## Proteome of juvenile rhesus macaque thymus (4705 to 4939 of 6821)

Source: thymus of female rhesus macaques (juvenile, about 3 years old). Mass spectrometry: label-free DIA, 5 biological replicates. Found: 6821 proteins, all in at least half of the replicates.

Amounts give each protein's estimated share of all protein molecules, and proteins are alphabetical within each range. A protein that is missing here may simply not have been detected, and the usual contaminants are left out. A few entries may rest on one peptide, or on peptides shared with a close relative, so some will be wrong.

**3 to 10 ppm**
id	name
A0A1D5Q176	
A0A1D5Q2L9	
A0A1D5Q3G2	
A0A1D5Q477	
A0A1D5Q685	
A0A1D5Q693	
A0A1D5Q6B5	
A0A1D5Q7X9	
A0A1D5Q8E1	
A0A1D5Q8Z2	
A0A1D5Q911	
A0A1D5QDZ1	
A0A1D5QGP4	
A0A1D5QH53	
A0A1D5QHN1	
A0A1D5QKY0	
A0A1D5QMY9	
A0A1D5QP93	
A0A1D5QU46	
A0A1D5QUL1	
A0A1D5QWJ0	
A0A1D5QYU1	Selenoprotein P N-terminal domain-containing protein
A0A1D5R056	
A0A1D5R1E8	
A0A1D5R1P4	
A0A1D5R289	
A0A1D5R561	
A0A1D5R7D6	
A0A1D5R7L4	
A0A1D5R8R6	
A0A1D5R9B5	
A0A1D5RB13	
A0A1D5RCN9	
A0A1D5RE25	
A0A1D5RH16	
ABCF3	ATP-binding cassette sub-family F member 3
ACSS2	Acetyl-coenzyme A synthetase, cytoplasmic
ADHFE1	Hydroxyacid-oxoacid transhydrogenase, mitochondrial
ADIPOQ	Adiponectin, C1Q and collagen domain containing
AFDN	Afadin
AIF1	Allograft inflammatory factor 1
AKAP1	A-kinase anchor protein 1, mitochondrial
AKT1	RAC-alpha serine/threonine-protein kinase
ALDH3B1	Aldehyde dehydrogenase
ALG11	GDP-Man:Man(3)GlcNAc(2)-PP-Dol alpha-1,2-mannosyltransferase
ANK3	Ankyrin 3
ANKLE2	Ankyrin repeat and LEM domain-containing protein 2
ARID4A	AT-rich interactive domain-containing protein 4A
ATG7	Ubiquitin-like modifier-activating enzyme ATG7
AURKB	non-specific serine/threonine protein kinase
BAG2	BAG family molecular chaperone regulator 2
BCR	BCR activator of RhoGEF and GTPase
BIN1	Bridging integrator 1
BIRC6	Dual E2 ubiquitin-conjugating enzyme/E3 ubiquitin-protein ligase BIRC6
C1orf69	Putative transferase CAF17, mitochondrial
CA3	Carbonic anhydrase
CABIN1	Calcineurin binding protein 1
CARMIL1	Capping protein regulator and myosin 1 linker 1
CCDC132	Coiled-coil domain-containing protein 132 isoform a
CCDC43	Coiled-coil domain-containing protein 43
CCDC97	Coiled-coil domain containing 97
CCNA2	Cyclin-A2
CCNB1	G2/mitotic-specific cyclin-B1
CD53	Tetraspanin
CD6	T-cell differentiation antigen CD6
CERT1	Ceramide transfer protein
CHD1L	Chromodomain-helicase-DNA-binding protein 1-like
CSRP2	Cysteine and glycine-rich protein 2
CWF19L2	CWF19-like protein 2
DDX41	Probable ATP-dependent RNA helicase DDX41
DGUOK	Deoxyguanosine kinase
DNAJC2	DnaJ homolog subfamily C member 2
DPY19L1	Dpy-19 like C-mannosyltransferase 1
ECSIT	Evolutionarily conserved signaling intermediate in Toll pathway, mitochondrial
EGK_00405	Exostosin-like 1
EGK_03210	Arylsulfatase A
EGK_04878	Nuclear autoantigen Sp-100
EGK_05556	Ig-like domain-containing protein
EGK_05604	Large ribosomal subunit protein uL30m
EGK_09382	Bis(monoacylglycero)phosphate synthase CLN5
EGK_09821	Azurocidin
EGK_09969	tRNA-dihydrouridine(47) synthase [NAD(P)(+)]
EGK_11359	E3 ubiquitin-protein ligase
EGK_12345	Telomere length regulation protein TEL2 homolog
EGK_12556	GP-PDE domain-containing protein
EGK_15166	Midasin
EGK_17576	Cytosolic iron-sulfur assembly component 2A
EGK_20030	Transcription initiation factor TFIID subunit 5
EGK_20100	Shootin-1
ELP4	Elongator complex protein 4
EMC3	ER membrane protein complex subunit 3
EOLA2	Endothelium and lymphocyte associated ASCH domain 2
ERLEC1	Endoplasmic reticulum lectin
F12	Coagulation factor XII
F1D892	Anti-quaternary epitope monoclonal antibody light chain
F6PV37	
F6RBD0	
F6WB73	
F6WI08	
F6WLR7	
F6XD71	
F7ED82	
F7FME0	
F7FRI0	
F7GC57	
F7GJK5	
F7GSG4	
F7HGE0	
F7HIR8	
F7HTD7	
FBXL12	F-box/LRR-repeat protein 12
FOXK2	Forkhead box protein K2
FUNDC2	FUN14 domain-containing protein 2
GALNS	N-acetylgalactosamine-6-sulfatase
GATC	Glutamyl-tRNA(Gln) amidotransferase subunit C, mitochondrial
GEMIN2	Gem-associated protein 2
GEMIN4	Gem nuclear organelle associated protein 4
GIPC3	GIPC PDZ domain containing family member 3
GMIP	GEM interacting protein
GNG12	Guanine nucleotide-binding protein subunit gamma
GOLGA5	Golgin subfamily A member 5
GOLGA7	Golgin subfamily A member 7
GSE1	Gse1 coiled-coil protein
GSTA3	Glutathione S-transferase
HECTD3	E3 ubiquitin-protein ligase HECTD3
HPGD	15-hydroxyprostaglandin dehydrogenase [NAD(+)]
HYCC1	Hyccin PI4KA lipid kinase complex subunit 1
IKBKB	Inhibitor of nuclear factor kappa B kinase subunit beta
IMPA2	Inositol-1-monophosphatase
INTS6	Integrator complex subunit 6
IRF2	Interferon regulatory factor
ISCU	Iron-sulfur cluster assembly enzyme ISCU
ITGA3	Integrin subunit alpha 3
ITLN1	Intelectin 1
KAT7	Histone acetyltransferase
KLHDC4	Kelch domain containing 4
KNTC1	Kinetochore associated 1
L3MBTL3	L3MBTL histone methyl-lysine binding protein 3
LIPE	Hormone-sensitive lipase
LYN	Tyrosine-protein kinase
MAMU-DOA	Major histocompatibility complex, class II, DO alpha
Mamu-I	MHC class 1 protein
MARCHF5	E3 ubiquitin-protein ligase MARCHF5
MCM3AP	Germinal-center associated nuclear protein
MCOLN1	Mucolipin TRP cation channel 1
MDN1	Midasin
MEAF6	Chromatin modification-related protein MEAF6
MIS12	Protein MIS12 homolog
MMAA	Metabolism of cobalamin associated A
MORC3	MORC family CW-type zinc finger 3
MRC2	C-type mannose receptor 2
MROH1	Maestro heat like repeat family member 1
MRPL47	Large ribosomal subunit protein uL29m
MRPS26	Small ribosomal subunit protein mS26
MRPS30	Mitochondrial ribosomal protein S30
MTCH1	Mitochondrial carrier homolog 1
MTCP1NB	Cx9C motif-containing protein 4
MTNAP1	Mitochondrial nucleoid associated protein 1
MVD	Diphosphomevalonate decarboxylase
MYL6B	Myosin light chain 6B
NCDN	Neurochondrin
NF2	NF2, moesin-ezrin-radixin like (MERLIN) tumor suppressor
NFIC	Nuclear factor 1
NHEJ1	Non-homologous end-joining factor 1
NHLRC3	NHL repeat-containing protein 3
NIP7	60S ribosome subunit biogenesis protein NIP7 homolog
NISCH	Nischarin
NOP53	Ribosome biogenesis protein NOP53
NR2C2AP	Nuclear receptor 2C2-associated protein
NTAN1	N-terminal asparagine amidase
NTMT1	N-terminal Xaa-Pro-Lys N-methyltransferase 1
PAPSS2	3'-phosphoadenosine 5'-phosphosulfate synthase 2
PARS2	Probable proline--tRNA ligase, mitochondrial
PARVB	Parvin beta
PAWR	Pro-apoptotic WT1 regulator
PFKFB3	6-phosphofructo-2-kinase/fructose-2,6-biphosphatase 3
PGM3	Phosphoacetylglucosamine mutase
PI4KA	Phosphatidylinositol 4-kinase alpha
PLXNA1	Plexin-A1
POLB	DNA polymerase
PPHLN1	Periphilin 1
PPIC	Peptidyl-prolyl cis-trans isomerase
PPM1H	Protein phosphatase, Mg2+/Mn2+ dependent 1H
PRKAB1	5'-AMP-activated protein kinase subunit beta-1
PRKCA	Protein kinase C
PRKCH	Protein kinase C
PRKCI	Protein kinase C
PRKD3	Serine/threonine-protein kinase
PSMC3IP	Homologous-pairing protein 2 homolog
PTDSS1	Phosphatidylserine synthase
PTGFRN	Prostaglandin F2 receptor negative regulator
PTPRS	Receptor-type tyrosine-protein phosphatase S
RAB3B	Ras-related protein Rab-3
RAB3GAP1	Rab3 GTPase-activating protein catalytic subunit
RABEP1	Rab GTPase-binding effector protein 1
RABGAP1	Rab GTPase-activating protein 1
RABGEF1	Rab5 GDP/GTP exchange factor
RABL3	Rab-like protein 3
RAI1	Retinoic acid induced 1
RBM34	RNA-binding protein 34
RBMS3	RNA binding motif single stranded interacting protein 3
RBP1	Retinol binding protein 1
RCN2	Reticulocalbin-2
RPP38	Ribonuclease P protein subunit p38
RREB1	Ras-responsive element-binding protein 1
SCPEP1	Carboxypeptidase
SDR39U1	Short chain dehydrogenase/reductase family 39U member 1
SEC11C	Signal peptidase complex catalytic subunit SEC11
SEC24A	SEC24 homolog A, COPII coat complex component
SIRT1	protein acetyllysine N-acetyltransferase
SLBP	Histone RNA hairpin-binding protein
SLC27A4	Arachidonate--CoA ligase
SPAG9	C-Jun-amino-terminal kinase-interacting protein 4
SURF1	SURF1-like protein
TFE3	Transcription factor E3
TGFB1	Transforming growth factor beta
THEMIS2	Thymocyte selection associated family member 2
THOC2	THO complex subunit 2
THTPA	Thiamine-triphosphatase
TJP2	Tight junction protein 2
TRAF2	TNF receptor-associated factor
TRAFD1	TRAF-type zinc finger domain-containing protein 1
TYK2	Tyrosine-protein kinase
UACA	Uveal autoantigen with coiled-coil domains and ankyrin repeats
UBAP2L	Ubiquitin associated protein 2 like
UIMC1	BRCA1-A complex subunit RAP80
UPF3B	UPF3B regulator of nonsense mediated mRNA decay
VPS35L	VPS35 endosomal protein-sorting factor-like
VPS53	Vacuolar protein sorting-associated protein 53 homolog
XPO4	Exportin-4
YEATS4	YEATS domain containing 4
ZFX	Zinc finger protein X-linked
ZHX3	Zinc fingers and homeoboxes protein 3
ZNF638	Zinc finger protein 638
ZZEF1	Zinc finger ZZ-type and EF-hand domain containing 1